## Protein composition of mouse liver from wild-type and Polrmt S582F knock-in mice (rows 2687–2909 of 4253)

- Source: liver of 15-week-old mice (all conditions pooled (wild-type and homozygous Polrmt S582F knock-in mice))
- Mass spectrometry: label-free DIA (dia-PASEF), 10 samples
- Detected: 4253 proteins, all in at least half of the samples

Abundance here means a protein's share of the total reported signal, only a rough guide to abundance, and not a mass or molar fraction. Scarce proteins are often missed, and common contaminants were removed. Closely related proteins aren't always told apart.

| rank | symbol | protein | amount (ppm) | found in |
| --- | --- | --- | --- | --- |
| 2687 | Nudt4 | Diphosphoinositol polyphosphate phosphohydrolase 2 | 25 | 10/10 |
| 2688 | Smad1 | Mothers against decapentaplegic homolog 1 | 25 | 10/10 |
| 2689 | Bclaf1 | Bcl-2-associated transcription factor 1 | 25 | 10/10 |
| 2690 | Pef1 | Peflin | 25 | 10/10 |
| 2691 | Sh3glb2 | Endophilin-B2 | 25 | 10/10 |
| 2692 | Prpf31 | U4/U6 small nuclear ribonucleoprotein Prp31 | 25 | 10/10 |
| 2693 | Snrpa1 | U2 small nuclear ribonucleoprotein A' | 25 | 10/10 |
| 2694 | Snx4 | Sorting nexin-4 | 25 | 10/10 |
| 2695 | Nectin2 | Nectin-2 | 25 | 10/10 |
| 2696 | Hcfc1 | Host cell factor 1 | 25 | 10/10 |
| 2697 | Cops5 | COP9 signalosome complex subunit 5 | 25 | 10/10 |
| 2698 | Lgals8 | Galectin-8 | 25 | 10/10 |
| 2699 | Ugt3a1 | UDP-glucuronosyltransferase 3A1 | 25 | 9/10 |
| 2700 | Ddx39a | ATP-dependent RNA helicase DDX39A | 25 | 9/10 |
| 2701 | Pdp2 | [Pyruvate dehydrogenase [acetyl-transferring]]-phosphatase 2, mitochondrial | 25 | 10/10 |
| 2702 | Hacd3 | Very-long-chain (3R)-3-hydroxyacyl-CoA dehydratase 3 | 25 | 10/10 |
| 2703 | Guk1 | Guanylate kinase | 25 | 9/10 |
| 2704 | Mecp2 | Methyl-CpG-binding protein 2 | 25 | 9/10 |
| 2705 | Cd163 | Scavenger receptor cysteine-rich type 1 protein M130 | 25 | 10/10 |
| 2706 | Phkb | Phosphorylase b kinase regulatory subunit beta | 25 | 10/10 |
| 2707 | Strn4 | Striatin-4 | 25 | 10/10 |
| 2708 | Lims2 | LIM and senescent cell antigen-like-containing domain protein 2 | 25 | 10/10 |
| 2709 | Mapre3 | Microtubule-associated protein RP/EB family member 3 | 25 | 10/10 |
| 2710 | Gmpr2 | GMP reductase 2 | 25 | 10/10 |
| 2711 | Col6a2 | Collagen alpha-2(VI) chain | 25 | 8/10 |
| 2712 | Cyb5b | Cytochrome b5 type B | 25 | 9/10 |
| 2713 | Macroh2a2 | Core histone macro-H2A.2 | 25 | 8/10 |
| 2714 | Snrpd1 | Small nuclear ribonucleoprotein Sm D1 | 25 | 10/10 |
| 2715 | Hp1bp3 | Heterochromatin protein 1-binding protein 3 | 25 | 10/10 |
| 2716 | Gprin3 | G protein-regulated inducer of neurite outgrowth 3 | 25 | 10/10 |
| 2717 | Ppm1g | Protein phosphatase 1G | 25 | 10/10 |
| 2718 | Emilin1 | EMILIN-1 | 25 | 10/10 |
| 2719 | Gps1 | COP9 signalosome complex subunit 1 | 25 | 10/10 |
| 2720 | Ecpas | Proteasome adapter and scaffold protein ECM29 | 25 | 10/10 |
| 2721 | Efl1 | Elongation factor-like GTPase 1 | 25 | 10/10 |
| 2722 | Nemf | Ribosome quality control complex subunit NEMF | 25 | 10/10 |
| 2723 | Usp7 | Ubiquitin carboxyl-terminal hydrolase 7 | 25 | 10/10 |
| 2724 | Abcb10 | ATP-binding cassette sub-family B member 10, mitochondrial | 25 | 10/10 |
| 2725 | Bid | BH3-interacting domain death agonist | 25 | 10/10 |
| 2726 | Selenop | Selenoprotein P | 25 | 10/10 |
| 2727 | Rraga/Rragb | Ras-related GTP-binding protein A | 25 | 10/10 |
| 2728 | Snx7 | Sorting nexin-7 | 25 | 10/10 |
| 2729 | Pgghg | Protein-glucosylgalactosylhydroxylysine glucosidase | 24 | 10/10 |
| 2730 | Zc3h11a | Zinc finger CCCH domain-containing protein 11A | 24 | 10/10 |
| 2731 | Wdr43 | WD repeat-containing protein 43 | 24 | 10/10 |
| 2732 | Gtpbp1 | GTP-binding protein 1 | 24 | 10/10 |
| 2733 | Nanp | N-acylneuraminate-9-phosphatase | 24 | 10/10 |
| 2734 | Kif1b | Kinesin-like protein KIF1B | 24 | 10/10 |
| 2735 | Chmp2a | Charged multivesicular body protein 2a | 24 | 10/10 |
| 2736 | Mrpl13 | Large ribosomal subunit protein uL13m | 24 | 10/10 |
| 2737 | Dnajb12 | DnaJ homolog subfamily B member 12 | 24 | 10/10 |
| 2738 | Elp2 | Elongator complex protein 2 | 24 | 10/10 |
| 2739 | Arpp19 | cAMP-regulated phosphoprotein 19 | 24 | 10/10 |
| 2740 | Gga1 | ADP-ribosylation factor-binding protein GGA1 | 24 | 10/10 |
| 2741 | Uba3 | NEDD8-activating enzyme E1 catalytic subunit | 24 | 10/10 |
| 2742 | Stx4 | Syntaxin-4 | 24 | 9/10 |
| 2743 | Commd9 | COMM domain-containing protein 9 | 24 | 9/10 |
| 2744 | Mrpl37 | Large ribosomal subunit protein mL37 | 24 | 10/10 |
| 2745 | Sqstm1 | Sequestosome-1 | 24 | 10/10 |
| 2746 | Prpf3 | U4/U6 small nuclear ribonucleoprotein Prp3 | 24 | 10/10 |
| 2747 | Adpgk | ADP-dependent glucokinase | 24 | 10/10 |
| 2748 | Cdkn2c | Cyclin-dependent kinase 4 inhibitor C | 24 | 10/10 |
| 2749 | Metap1d | Methionine aminopeptidase 1D, mitochondrial | 24 | 10/10 |
| 2750 | Ubqln2 | Ubiquilin-2 | 24 | 10/10 |
| 2751 | Arhgef10l | Rho guanine nucleotide exchange factor 10-like protein | 24 | 9/10 |
| 2752 | Ptprf | Receptor-type tyrosine-protein phosphatase F | 24 | 10/10 |
| 2753 | Mrpl24 | Large ribosomal subunit protein uL24m | 24 | 10/10 |
| 2754 | S100a11 | Protein S100-A11 | 24 | 10/10 |
| 2755 | Edc4 | Enhancer of mRNA-decapping protein 4 | 24 | 10/10 |
| 2756 | Osgep | tRNA N6-adenosine threonylcarbamoyltransferase | 24 | 10/10 |
| 2757 | Cryzl1 | Quinone oxidoreductase-like protein 1 | 24 | 10/10 |
| 2758 | Cul2 | Cullin-2 | 24 | 10/10 |
| 2759 | Rnf7 | RING-box protein 2 | 24 | 10/10 |
| 2760 | Pla2g15 | Lysosomal phospholipase A and acyltransferase | 24 | 9/10 |
| 2761 | Nras | GTPase NRas | 24 | 10/10 |
| 2762 | Prkci | Protein kinase C iota type | 24 | 8/10 |
| 2763 | Igf2r | Cation-independent mannose-6-phosphate receptor | 24 | 10/10 |
| 2764 | Cr1l | Complement component receptor 1-like protein | 24 | 9/10 |
| 2765 | Mycbp | c-Myc-binding protein | 24 | 10/10 |
| 2766 | Dpysl3 | Dihydropyrimidinase-related protein 3 | 24 | 10/10 |
| 2767 | Septin8 | Septin-8 | 24 | 10/10 |
| 2768 | Ppp1r8 | Nuclear inhibitor of protein phosphatase 1 | 24 | 10/10 |
| 2769 | Sntb2 | Beta-2-syntrophin | 24 | 10/10 |
| 2770 | Commd1 | COMM domain-containing protein 1 | 24 | 10/10 |
| 2771 | Magi1 | Membrane-associated guanylate kinase, WW and PDZ domain-containing protein 1 | 24 | 10/10 |
| 2772 | Rufy3 | Protein RUFY3 | 24 | 10/10 |
| 2773 | Ssu72 | RNA polymerase II subunit A C-terminal domain phosphatase SSU72 | 24 | 10/10 |
| 2774 | Ppfibp2 | Liprin-beta-2 | 24 | 10/10 |
| 2775 | Agpat3 | 1-acyl-sn-glycerol-3-phosphate acyltransferase gamma | 24 | 8/10 |
| 2776 | Ppl | Periplakin | 24 | 10/10 |
| 2777 | Csnk1a1 | Casein kinase I isoform alpha | 24 | 8/10 |
| 2778 | Sdhc | Succinate dehydrogenase cytochrome b560 subunit, mitochondrial | 24 | 9/10 |
| 2779 | Mtch1 | Mitochondrial carrier homolog 1 | 24 | 9/10 |
| 2780 | Agfg1 | Arf-GAP domain and FG repeat-containing protein 1 | 24 | 10/10 |
| 2781 | Cd2bp2 | CD2 antigen cytoplasmic tail-binding protein 2 | 24 | 10/10 |
| 2782 | Bhmt2 | S-methylmethionine--homocysteine S-methyltransferase BHMT2 | 24 | 8/10 |
| 2783 | Ctsf | Cathepsin F | 24 | 10/10 |
| 2784 | Rheb | GTP-binding protein Rheb | 24 | 10/10 |
| 2785 | Znf326 | DBIRD complex subunit ZNF326 | 24 | 10/10 |
| 2786 | Fcho2 | F-BAR domain only protein 2 | 24 | 10/10 |
| 2787 | Aup1 | Lipid droplet-regulating VLDL assembly factor AUP1 | 24 | 10/10 |
| 2788 | Fxn | Frataxin, mitochondrial | 24 | 8/10 |
| 2789 | Nif3l1 | NIF3-like protein 1 | 24 | 10/10 |
| 2790 | Cpped1 | Serine/threonine-protein phosphatase CPPED1 | 24 | 10/10 |
| 2791 | Dhrs7 | Dehydrogenase/reductase SDR family member 7 | 24 | 6/10 |
| 2792 | Ppp2r2a | Serine/threonine-protein phosphatase 2A 55 kDa regulatory subunit B alpha isoform | 24 | 10/10 |
| 2793 | Washc1 | WASH complex subunit 1 | 24 | 7/10 |
| 2794 | Rhog | Rho-related GTP-binding protein RhoG | 24 | 10/10 |
| 2795 | Dohh | Deoxyhypusine hydroxylase | 24 | 10/10 |
| 2796 | Camk2d | Calcium/calmodulin-dependent protein kinase type II subunit delta | 24 | 10/10 |
| 2797 | Nrdc | Nardilysin | 24 | 10/10 |
| 2798 | Nhlrc3 | NHL repeat-containing protein 3 | 23 | 10/10 |
| 2799 | Grsf1 | G-rich sequence factor 1 | 23 | 10/10 |
| 2800 | Dhx29 | ATP-dependent RNA helicase DHX29 | 23 | 10/10 |
| 2801 | Ube2z | Ubiquitin-conjugating enzyme E2 Z | 23 | 10/10 |
| 2802 | Ppox | Protoporphyrinogen oxidase | 23 | 10/10 |
| 2803 | Apof | Apolipoprotein F | 23 | 9/10 |
| 2804 | Lmf1 | Lipase maturation factor 1 | 23 | 7/10 |
| 2805 | Tapbp | Tapasin | 23 | 10/10 |
| 2806 | Top2b | DNA topoisomerase 2-beta | 23 | 10/10 |
| 2807 | Rbm10 | RNA-binding protein 10 | 23 | 10/10 |
| 2808 | Dut | Deoxyuridine 5'-triphosphate nucleotidohydrolase | 23 | 10/10 |
| 2809 | Mprip | Myosin phosphatase Rho-interacting protein | 23 | 10/10 |
| 2810 | Rabep2 | Rab GTPase-binding effector protein 2 | 23 | 10/10 |
| 2811 | Gar1 | H/ACA ribonucleoprotein complex subunit 1 | 23 | 10/10 |
| 2812 | Serpind1 | Heparin cofactor 2 | 23 | 10/10 |
| 2813 | Mrpl4 | Large ribosomal subunit protein uL4m | 23 | 10/10 |
| 2814 | Nherf2 | Na(+)/H(+) exchange regulatory cofactor NHE-RF2 | 23 | 10/10 |
| 2815 | Fbln1 | Fibulin-1 | 23 | 10/10 |
| 2816 | Helz2 | 3'-5' exoribonuclease HELZ2 | 23 | 10/10 |
| 2817 | Serpinf1 | Pigment epithelium-derived factor | 23 | 10/10 |
| 2818 | Jpt2 | Jupiter microtubule associated homolog 2 | 23 | 9/10 |
| 2819 | Sult1c2 | Sulfotransferase 1C2 | 23 | 9/10 |
| 2820 | Ncstn | Nicastrin | 23 | 9/10 |
| 2821 | P2rx4 | P2X purinoceptor 4 | 23 | 10/10 |
| 2822 | Chchd1 | Small ribosomal subunit protein mS37 | 23 | 10/10 |
| 2823 | Hgfac | Hepatocyte growth factor activator serine protease | 23 | 10/10 |
| 2824 | Cd302 | CD302 antigen | 23 | 10/10 |
| 2825 | Ppig | Peptidyl-prolyl cis-trans isomerase G | 23 | 10/10 |
| 2826 | Ap3d1 | AP-3 complex subunit delta-1 | 23 | 10/10 |
| 2827 | Sumo1 | Small ubiquitin-related modifier 1 | 23 | 10/10 |
| 2828 | Gtf2i | General transcription factor II-I | 23 | 10/10 |
| 2829 | C1s1 | Complement C1s-1 subcomponent | 23 | 10/10 |
| 2830 | Parp1 | Poly [ADP-ribose] polymerase 1 | 23 | 10/10 |
| 2831 | Fermt3 | Fermitin family homolog 3 | 23 | 10/10 |
| 2832 | Eva1a | Protein eva-1 homolog A | 23 | 10/10 |
| 2833 | Ppcdc | Phosphopantothenoylcysteine decarboxylase | 23 | 10/10 |
| 2834 | Diablo | Diablo IAP-binding mitochondrial protein | 23 | 10/10 |
| 2835 | Cst3 | Cystatin-C | 23 | 9/10 |
| 2836 | Cdc5l | Cell division cycle 5-like protein | 23 | 10/10 |
| 2837 | Rptor | Regulatory-associated protein of mTOR | 23 | 10/10 |
| 2838 | Pml | Protein PML | 23 | 10/10 |
| 2839 | Gcc1 | GRIP and coiled-coil domain-containing protein 1 | 23 | 10/10 |
| 2840 | Prpf4 | U4/U6 small nuclear ribonucleoprotein Prp4 | 23 | 10/10 |
| 2841 | Capn2 | Calpain-2 catalytic subunit | 23 | 10/10 |
| 2842 | Rbm17 | Splicing factor 45 | 23 | 10/10 |
| 2843 | Aspa | Aspartoacylase | 23 | 10/10 |
| 2844 | Nid1 | Nidogen-1 | 23 | 10/10 |
| 2845 | Stx17 | Syntaxin-17 | 23 | 10/10 |
| 2846 | Maip1 | m-AAA protease-interacting protein 1, mitochondrial | 23 | 10/10 |
| 2847 | Rbm25 | RNA-binding protein 25 | 23 | 10/10 |
| 2848 | Dnajc19 | Mitochondrial import inner membrane translocase subunit TIM14 | 23 | 10/10 |
| 2849 | Rab5a | Ras-related protein Rab-5A | 23 | 9/10 |
| 2850 | Luc7l | Putative RNA-binding protein Luc7-like 1 | 23 | 10/10 |
| 2851 | Snap23 | Synaptosomal-associated protein 23 | 23 | 10/10 |
| 2852 | Csrp3 | Cysteine and glycine-rich protein 3 | 23 | 10/10 |
| 2853 | Uba52 | Ubiquitin-ribosomal protein eL40 fusion protein | 23 | 8/10 |
| 2854 | Nup210 | Nuclear pore membrane glycoprotein 210 | 23 | 10/10 |
| 2855 | Rsl1d1 | Ribosomal L1 domain-containing protein 1 | 23 | 10/10 |
| 2856 | Ube2a | Ubiquitin-conjugating enzyme E2 A | 23 | 9/10 |
| 2857 | Rbck1 | RanBP-type and C3HC4-type zinc finger-containing protein 1 | 23 | 8/10 |
| 2858 | Ilf3 | Interleukin enhancer-binding factor 3 | 23 | 10/10 |
| 2859 | Tfr2 | Transferrin receptor protein 2 | 23 | 10/10 |
| 2860 | Mt2 | Metallothionein-2 | 23 | 9/10 |
| 2861 | Pnn | Pinin | 23 | 10/10 |
| 2862 | Zmpste24 | CAAX prenyl protease 1 homolog | 23 | 9/10 |
| 2863 | Rock1 | Rho-associated protein kinase 1 | 23 | 10/10 |
| 2864 | Cfdp1 | Craniofacial development protein 1 | 22 | 10/10 |
| 2865 | Pex26 | Peroxisome assembly protein 26 | 22 | 10/10 |
| 2866 | Gvin1 | Interferon-induced very large GTPase 1 | 22 | 9/10 |
| 2867 | Golga3 | Golgin subfamily A member 3 | 22 | 10/10 |
| 2868 | Trim14 | Tripartite motif-containing protein 14 | 22 | 10/10 |
| 2869 | Usp8 | Ubiquitin carboxyl-terminal hydrolase 8 | 22 | 10/10 |
| 2870 | Aamdc | Mth938 domain-containing protein | 22 | 9/10 |
| 2871 | Hfe | Hereditary hemochromatosis protein homolog | 22 | 10/10 |
| 2872 | Ddx41 | Probable ATP-dependent RNA helicase DDX41 | 22 | 9/10 |
| 2873 | Amdhd2 | N-acetylglucosamine-6-phosphate deacetylase | 22 | 10/10 |
| 2874 | Mrpl57 | Large ribosomal subunit protein mL63 | 22 | 9/10 |
| 2875 | Herc4 | Probable E3 ubiquitin-protein ligase HERC4 | 22 | 10/10 |
| 2876 | Etfrf1 | Electron transfer flavoprotein regulatory factor 1 | 22 | 10/10 |
| 2877 | Rwdd4 | RWD domain-containing protein 4 | 22 | 8/10 |
| 2878 | Skic2 | Superkiller complex protein 2 | 22 | 10/10 |
| 2879 | Rcc2 | Protein RCC2 | 22 | 10/10 |
| 2880 | Bnip1 | Vesicle transport protein SEC20 | 22 | 9/10 |
| 2881 | Ganc | Neutral alpha-glucosidase C | 22 | 10/10 |
| 2882 | Psip1 | PC4 and SFRS1-interacting protein | 22 | 10/10 |
| 2883 | Arfgap3 | ADP-ribosylation factor GTPase-activating protein 3 | 22 | 10/10 |
| 2884 | Rela | Transcription factor p65 | 22 | 10/10 |
| 2885 | Smap1 | Stromal membrane-associated protein 1 | 22 | 9/10 |
| 2886 | Cebpb | CCAAT/enhancer-binding protein beta | 22 | 10/10 |
| 2887 | Lcn2 | Neutrophil gelatinase-associated lipocalin | 22 | 8/10 |
| 2888 | Ranbp3 | Ran-binding protein 3 | 22 | 10/10 |
| 2889 | Ago1 | Protein argonaute-1 | 22 | 10/10 |
| 2890 | Kif21a | Kinesin-like protein KIF21A | 22 | 10/10 |
| 2891 | Nup153 | Nuclear pore complex protein Nup153 | 22 | 10/10 |
| 2892 | Dnajc1 | DnaJ homolog subfamily C member 1 | 22 | 10/10 |
| 2893 | Pygb | Glycogen phosphorylase, brain form | 22 | 10/10 |
| 2894 | Sult1b1 | Sulfotransferase 1B1 | 22 | 10/10 |
| 2895 | Atp6v1c1 | V-type proton ATPase subunit C 1 | 22 | 10/10 |
| 2896 | Atg5 | Autophagy protein 5 | 22 | 10/10 |
| 2897 | Dctn4 | Dynactin subunit 4 | 22 | 10/10 |
| 2898 | Myef2 | Myelin expression factor 2 | 22 | 10/10 |
| 2899 | Rbbp5 | Retinoblastoma-binding protein 5 | 22 | 10/10 |
| 2900 | Itga1 | Integrin alpha-1 | 22 | 10/10 |
| 2901 | Mtfp1 | Mitochondrial fission process protein 1 | 22 | 10/10 |
| 2902 | Cog1 | Conserved oligomeric Golgi complex subunit 1 | 22 | 10/10 |
| 2903 | Triobp | TRIO and F-actin-binding protein | 22 | 10/10 |
| 2904 | Map7 | Ensconsin | 22 | 10/10 |
| 2905 | Rnmt | mRNA cap guanine-N(7) methyltransferase | 22 | 10/10 |
| 2906 | Acbd3 | Golgi resident protein GCP60 | 22 | 10/10 |
| 2907 | Dpy30 | Protein dpy-30 homolog | 22 | 9/10 |
| 2908 | Uba7 | Ubiquitin-like modifier-activating enzyme 7 | 22 | 10/10 |
| 2909 | Cox20 | Cytochrome c oxidase assembly protein COX20, mitochondrial | 22 | 10/10 |